# Schizosaccharomyces pombe aps1, Diphosphoinositol polyphosphate phosphohydrolase aps1

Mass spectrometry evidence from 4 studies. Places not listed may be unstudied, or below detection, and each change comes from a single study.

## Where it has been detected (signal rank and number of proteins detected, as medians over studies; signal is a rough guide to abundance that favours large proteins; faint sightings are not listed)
cultured cells: rank 1100 of 2400 (3 studies, 740 to 1600)

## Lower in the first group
thiamine (6 h, slp1 repression) vs 0 h [fission yeast p41-nmt1:slp1 cells grown in EMM]: 1.7x (n=4)
phosphate-free medium for 12 h vs before starvation [Schizosaccharomyces pombe whole-cell lysates]: 1.3x
phosphate-free medium for 24 h vs before starvation [Schizosaccharomyces pombe whole-cell lysates]: 1.7x